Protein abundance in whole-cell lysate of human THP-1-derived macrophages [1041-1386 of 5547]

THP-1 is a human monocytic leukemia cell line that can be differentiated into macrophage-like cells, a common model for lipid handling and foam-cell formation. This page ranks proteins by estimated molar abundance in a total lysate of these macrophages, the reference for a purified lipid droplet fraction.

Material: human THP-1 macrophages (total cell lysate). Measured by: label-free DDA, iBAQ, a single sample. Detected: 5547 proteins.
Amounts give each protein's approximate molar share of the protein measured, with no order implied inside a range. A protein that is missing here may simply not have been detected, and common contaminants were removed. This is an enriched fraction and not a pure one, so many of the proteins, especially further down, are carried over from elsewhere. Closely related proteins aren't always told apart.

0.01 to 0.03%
- ABCE1  known location: cytoplasm and mitochondrion
- ACSL3  known location: mitochondrion and peroxisome
- ACSL4  known location: mitochondrion and peroxisome
- AIP  known location: cytoplasm
- AK3  known location: mitochondrion
- AP1B1  known location: Golgi and cytoplasmic vesicle
- AP1M1  known location: Golgi and cytoplasmic vesicle
- AP3B1  known location: cytoplasmic vesicle and clathrin-coated vesicle membrane
- AP3M1  known location: Golgi and cytoplasmic vesicle membrane
- AP3S1  known location: Golgi and cytoplasmic vesicle membrane
- APEH  known location: cytoplasm
- ATG7  known location: cytoplasm and preautophagosomal structure
- ATP5MF  known location: mitochondrion
- ATP6V1C1  known location: cytoplasmic vesicle and secretory vesicle
- ATP6V1H  known location: cytoplasmic vesicle and clathrin-coated vesicle membrane
- BASP1  known location: cell membrane and cell projection
- BCAT1  known location: cytoplasm
- BRIX1  known location: nucleus and nucleolus
- BRK1  known location: cytoplasm and cytoskeleton
- BROX  known location: nucleus
- BTF3  known location: cytoplasm and nucleus
- CCAR2  known location: nucleus and cytoplasm
- CCL20  known location: secreted
- CD36  known location: cell membrane and membrane raft
- CD47  known location: cell membrane
- CD99  known location: membrane
- CDIPT  known location: endoplasmic reticulum and cell membrane
- CERS2  known location: endoplasmic reticulum
- CHID1  known location: secreted and lysosome
- CHORDC1
- CMC1  known location: mitochondrion
- CORO7  known location: Golgi and cytoplasmic vesicle
- COX20  known location: mitochondrion
- CPNE3  known location: nucleus and cytoplasm
- CSE1L  known location: cytoplasm and nucleus
- CTSA  known location: lysosome
- CYBC1  known location: endoplasmic reticulum
- CZIB
- DAZAP1  known location: cytoplasm and nucleus
- DBN1  known location: cytoplasm and cell projection
- DCXR  known location: membrane
- DDX1  known location: nucleus and cytoplasm
- DDX39A  known location: nucleus and cytoplasm
- DENR  known location: cytoplasm
- DIABLO  known location: mitochondrion and cytoplasm
- DKC1  known location: nucleus and nucleolus
- DNAJA2  known location: membrane
- DNAJC3  known location: endoplasmic reticulum
- DNAJC8  known location: nucleus
- DPM1  known location: endoplasmic reticulum
- DPY30  known location: nucleus and Golgi
- DTYMK
- DUSP23  known location: cytoplasm and cytosol
- DYNC1I2  known location: cytoplasm and cytoskeleton
- EBNA1BP2  known location: nucleus and nucleolus
- EIF2B1  known location: cytoplasm and cytosol
- EIF3C/EIF3CL  known location: cytoplasm
- EIF3D  known location: cytoplasm
- ELMO1  known location: cytoplasm and cell membrane
- ERO1A  known location: endoplasmic reticulum and Golgi
- EWSR1  known location: nucleus and cytoplasm
- FIS1  known location: mitochondrion and peroxisome
- FLNB  known location: cytoplasm and cell cortex
- FUBP3  known location: nucleus
- GALM  known location: cytoplasm
- GAR1  known location: nucleus and nucleolus
- GART
- GATD3  known location: mitochondrion
- GBE1
- GET3  known location: cytoplasm and endoplasmic reticulum
- GFPT1
- GGCT
- GGH  known location: secreted and extracellular space
- GGT1/GGT3P/GGT2P  known location: cell membrane
- GNS  known location: lysosome
- GOT1  known location: cytoplasm
- GSTM1/GSTM4  known location: cytoplasm
- GSTM3  known location: cytoplasm
- GUK1  known location: photoreceptor inner segment and cytoplasm
- GUSB  known location: lysosome
- GYG1  known location: cytoplasm and nucleus
- IARS2  known location: mitochondrion
- IDH3B  known location: mitochondrion
- IDI1  known location: peroxisome
- IMPA1  known location: cytoplasm
- INPP5D  known location: cytoplasm and cell membrane
- IPO5  known location: cytoplasm and nucleus
- ITGAL  known location: cell membrane
- ITGAX  known location: membrane
- ITGB5  known location: cell membrane
- KGD4  known location: mitochondrion
- KIF5B  known location: cytoplasm and cytoskeleton
- LACTB  known location: mitochondrion
- LITAF  known location: cytoplasm and nucleus
- LMNB2  known location: nucleus
- LRRC47
- LSM4  known location: nucleus
- LYPLAL1  known location: cytoplasm and cytosol
- MAP2K1  known location: cytoplasm and cytoskeleton
- MAP2K2  known location: cytoplasm and membrane
- MESD  known location: endoplasmic reticulum
- MMP14  known location: cell membrane and melanosome
- MNDA  known location: nucleus and cytoplasm
- MOB1A/MOB1B
- MPC1  known location: mitochondrion
- MRPL12
- MRTO4  known location: nucleus and nucleolus
- MSR1  known location: membrane
- MT-ATP8  known location: mitochondrion
- MT-CO3  known location: mitochondrion
- MTHFD2  known location: mitochondrion
- NAA10  known location: cytoplasm and nucleus
- NCKAP1L  known location: cell membrane and cytoplasm
- NCLN  known location: endoplasmic reticulum
- NDUFA6  known location: mitochondrion
- NDUFB10  known location: mitochondrion
- NDUFB4  known location: mitochondrion
- NDUFS2  known location: mitochondrion
- NENF  known location: secreted and extracellular space
- NIPSNAP3A  known location: cytoplasm and cytosol
- NIT1  known location: mitochondrion and cytoplasm
- NLN  known location: mitochondrion and cytoplasm
- NMT1  known location: cytoplasm and cytosol
- NRAS  known location: cell membrane and Golgi
- NUCB2  known location: Golgi and membrane
- NUCKS1  known location: nucleus and chromosome
- NUDT2
- OAT  known location: mitochondrion
- OXCT1  known location: mitochondrion
- PAFAH1B1  known location: cytoplasm and cytoskeleton
- PCK2  known location: mitochondrion
- PCNP  known location: nucleus
- PCYOX1  known location: lysosome
- PCYT1A  known location: cytoplasm and cytosol
- PDLIM5  known location: postsynaptic density and presynapse
- PDLIM7  known location: cytoplasm and cytoskeleton
- PEPD
- PEX11B  known location: peroxisome
- PFDN1
- PFDN5  known location: nucleus and cytoplasm
- PGAM5  known location: mitochondrion
- PGP
- PGRMC2  known location: membrane and nucleus
- PIP4K2A  known location: cell membrane and nucleus
- PITPNB  known location: Golgi and endoplasmic reticulum
- PLGRKT  known location: cell membrane
- PLOD3  known location: rough endoplasmic reticulum and endoplasmic reticulum
- PPM1G  known location: cytoplasm and membrane
- PPP3CA  known location: cytoplasm and cell membrane
- PPP6C  known location: mitochondrion and cytoplasm
- PREP  known location: cytoplasm
- PRKAR1A  known location: cell membrane
- PRMT5  known location: cytoplasm and nucleus
- PSMB6  known location: cytoplasm and nucleus
- PSMD9
- PSPC1  known location: nucleus and nucleolus
- PURA  known location: nucleus
- QKI  known location: nucleus and cytoplasm
- RAB13  known location: cell membrane and cytoplasmic vesicle membrane
- RAB18  known location: endoplasmic reticulum and Golgi
- RAB31  known location: Golgi and early endosome
- RAB32  known location: mitochondrion and cytoplasmic vesicle
- RAB35  known location: cell membrane and membrane
- RAD23A  known location: nucleus
- RAP1GDS1  known location: cytoplasm and cytosol
- RBM39  known location: nucleus
- RCC1  known location: nucleus and chromosome
- RCC2  known location: nucleus and nucleolus
- RDH11  known location: endoplasmic reticulum
- RNPS1  known location: nucleus and cytoplasm
- RPF2  known location: nucleus and nucleolus
- RPL26L1
- RPS10/RPS10P5  known location: cytoplasm and nucleus
- RPS6KA1  known location: nucleus and cytoplasm
- RTCA  known location: nucleus and nucleoplasm
- SAFB  known location: nucleus
- SBDS  known location: cytoplasm and nucleus
- SDHA  known location: mitochondrion
- SEC11A  known location: endoplasmic reticulum
- SEC31A  known location: cytoplasm and cytoplasmic vesicle
- SEPTIN11  known location: cytoplasm and cytoskeleton
- SEPTIN7  known location: cytoplasm and chromosome
- SEPTIN9  known location: cytoplasm and cytoskeleton
- SF1  known location: nucleus
- SF3A1  known location: nucleus
- SF3A3  known location: nucleus
- SF3B1  known location: nucleus
- SH3BP1  known location: cell projection and cell junction
- SKP1
- SLAMF8  known location: membrane
- SNX1  known location: endosome membrane and Golgi
- SNX5  known location: endosome and early endosome
- SNX6  known location: early endosome and early endosome membrane
- SORD  known location: mitochondrion and cell projection
- SQSTM1  known location: cytoplasmic vesicle and autophagosome
- SRP72  known location: cytoplasm and endoplasmic reticulum
- SRSF10  known location: nucleus and cytoplasm
- SRSF5  known location: nucleus
- SRSF9  known location: nucleus
- STOML2  known location: cell membrane and mitochondrion
- STX7  known location: early endosome membrane
- SUCLA2  known location: mitochondrion
- SUGT1  known location: cytoplasm and nucleus
- SUPT16H  known location: nucleus and chromosome
- SYPL1
- TES  known location: cytoplasm and cell junction
- TFAM  known location: mitochondrion
- TFG  known location: endoplasmic reticulum
- TFRC  known location: cell membrane and melanosome
- TIPRL  known location: cytoplasm
- TMEM109  known location: nucleus and endoplasmic reticulum
- TMEM43  known location: endoplasmic reticulum and nucleus
- TMOD3  known location: cytoplasm and cytoskeleton
- TNPO1  known location: cytoplasm and nucleus
- TOM1  known location: cytoplasm and endosome membrane
- TOMM20  known location: mitochondrion
- TOR1AIP1  known location: nucleus
- TPD52
- TPM2
- TRAPPC3  known location: Golgi and endoplasmic reticulum
- TRIM25  known location: cytoplasm and stress granule
- TRIM4  known location: cytoplasm
- TTLL12  known location: cytoplasm and midbody
- UBAP2L  known location: nucleus and chromosome
- UBXN1  known location: cytoplasm
- UCHL3  known location: cytoplasm
- UGGT1  known location: endoplasmic reticulum
- UQCRH/UQCRHL  known location: mitochondrion
- USP14  known location: cytoplasm and cell membrane
- WBP2  known location: cytoplasm and nucleus
- WDR77  known location: nucleus and cytoplasm
- XPNPEP1  known location: cytoplasm and cytosol

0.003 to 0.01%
- ACAA1  known location: peroxisome
- ACOT1/ACOT2  known location: cytoplasm and cytosol
- ACTL6A  known location: nucleus
- ADAR  known location: cytoplasm and nucleus
- ADPGK  known location: secreted
- ADSL
- ADSS2  known location: cytoplasm and mitochondrion
- AFG3L2  known location: mitochondrion
- AGPS  known location: peroxisome
- AP2A1  known location: cell membrane and membrane
- ARL8A  known location: late endosome membrane and lysosome
- ATAD3A  known location: mitochondrion
- ATP6AP1  known location: endoplasmic reticulum and cytoplasmic vesicle
- BCLAF1  known location: cytoplasm and nucleus
- BLVRA  known location: cytoplasm and cytosol
- BZW2  known location: cytoplasm
- CAPN2  known location: cytoplasm and cell membrane
- CCDC124  known location: cytoplasm and cytoskeleton
- CCDC47  known location: endoplasmic reticulum and rough endoplasmic reticulum membrane
- CD14  known location: cell membrane and secreted
- COPS5  known location: cytoplasm and cytosol
- CPPED1  known location: cytoplasm
- CRKL
- CSDE1  known location: cytoplasm and stress granule
- CSNK2B  known location: nucleus
- CYSTM1  known location: membrane
- DAD1  known location: endoplasmic reticulum
- DCK  known location: nucleus
- DCPS  known location: cytoplasm and nucleus
- DDRGK1  known location: endoplasmic reticulum
- DDX46  known location: nucleus and cajal body
- DNAJB1  known location: cytoplasm and nucleus
- DOCK2  known location: endomembrane system and cytoplasm
- DPM3  known location: endoplasmic reticulum
- ECHDC1  known location: cytoplasm and cytosol
- EIF3H  known location: cytoplasm
- EIF3K  known location: nucleus and cytoplasm
- EIF4B
- EIF4EBP1  known location: cytoplasm and nucleus
- EIF4G2
- ESYT2  known location: cell membrane and endoplasmic reticulum
- EVI2B  known location: membrane
- FEN1  known location: nucleus and nucleolus
- GMPPB  known location: cytoplasm
- GPC4  known location: cell membrane and secreted
- GPD2  known location: mitochondrion
- H1-3  known location: nucleus and chromosome
- HEBP1  known location: cytoplasm
- HINT2  known location: mitochondrion
- HMGN4  known location: nucleus
- LAT2  known location: cell membrane
- LRPAP1  known location: rough endoplasmic reticulum lumen and endoplasmic reticulum
- LYN  known location: cell membrane and nucleus
- MCCC2  known location: mitochondrion
- MICOS13  known location: mitochondrion
- MIX23
- MYO6  known location: Golgi and nucleus
- NASP  known location: cytoplasm and nucleus
- NDUFA4  known location: mitochondrion
- NDUFA8  known location: mitochondrion
- NDUFB5  known location: mitochondrion
- NSUN2  known location: nucleus and nucleolus
- OCIAD1  known location: endosome
- OGDH  known location: mitochondrion and nucleus
- PAXX  known location: nucleus and chromosome
- PCM1  known location: cytoplasm and cytoskeleton
- PDAP1
- PDCD10  known location: cytoplasm and Golgi
- PFDN4  known location: nucleus and cytoplasm
- PIP4P1  known location: late endosome membrane and lysosome
- PLOD1  known location: rough endoplasmic reticulum membrane
- PYM1  known location: cytoplasm and nucleus
- QDPR
- RAB23  known location: cell membrane and cytoplasm
- RBM25  known location: nucleus and cytoplasm
- RHEB  known location: endomembrane system and lysosome
- RO60  known location: cytoplasm
- RPA2  known location: nucleus and pml body
- RRAGC  known location: cytoplasm and nucleus
- SAMM50  known location: mitochondrion and cytoplasm
- SCCPDH
- SDC2  known location: membrane
- SERPINB8  known location: cytoplasm
- SF3A2  known location: nucleus
- SF3B2  known location: nucleus
- SF3B5  known location: nucleus
- SF3B6  known location: nucleus
- SKIC8  known location: nucleus and cytoplasm
- SLC16A1  known location: cell membrane and basolateral cell membrane
- SLC25A22  known location: mitochondrion
- SLC30A7  known location: Golgi and cytoplasmic vesicle
- SNRPB2  known location: nucleus
- SNRPC  known location: nucleus
- SNX9  known location: cytoplasmic vesicle membrane and cell membrane
- SRP68  known location: cytoplasm and nucleus
- SSRP1  known location: nucleus and nucleolus
- STAT1  known location: cytoplasm and nucleus
- STK24  known location: cytoplasm and nucleus
- STXBP2
- SULT1A1/SULT1A2  known location: cytoplasm
- SUMF2  known location: endoplasmic reticulum
- TAP2  known location: endoplasmic reticulum
- TCIRG1  known location: membrane
- THRAP3  known location: nucleus and nucleoplasm
- TM9SF3  known location: membrane
- TMEM205  known location: membrane
- TOMM70  known location: mitochondrion
- TUFT1  known location: secreted
- UBA2  known location: cytoplasm and nucleus
- UBE2K  known location: cytoplasm
- UQCRFS1/UQCRFS1P1  known location: mitochondrion
- VPS28  known location: cell membrane and late endosome membrane
- WASF2  known location: cytoplasm and cytoskeleton
- XPO7  known location: cytoplasm and nucleus